**PF3D7_0912900 (26S proteasome regulatory subunit RPN8, putative), Plasmodium falciparum [Q8I323]**

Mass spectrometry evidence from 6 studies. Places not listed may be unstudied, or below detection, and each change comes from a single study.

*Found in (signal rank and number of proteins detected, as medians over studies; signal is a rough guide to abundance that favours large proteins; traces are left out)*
- cultured cells  rank 500 of 3800 (2 studies, 480 to 520)
- gametocytes  rank 530 of 4300 (1 study)
- asexual blood stage (Plasmodium falciparum with Homo sapiens)  rank 850 of 5900 (1 study)
- stage V gametocytes  rank 1000 of 2300 (1 study)
- cultured cells (Plasmodium falciparum with Homo sapiens)  rank 1300 of 2500 (1 study)

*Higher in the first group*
- rapamycin-induced RBX1 knockout vs DMSO, harvested at 44 h, in asexual blood-stage Plasmodium falciparum 3D7 RBX1-HA DiCre parasites: 1.5× (n=5)

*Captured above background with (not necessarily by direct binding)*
- PfSAMS-GFP-BirA pull-down vs wild-type NF54 control pull-down, in streptavidin pull-downs from schizont-stage Plasmodium falciparum NF54 parasites cultured in human erythrocytes: 3.4× (n=3)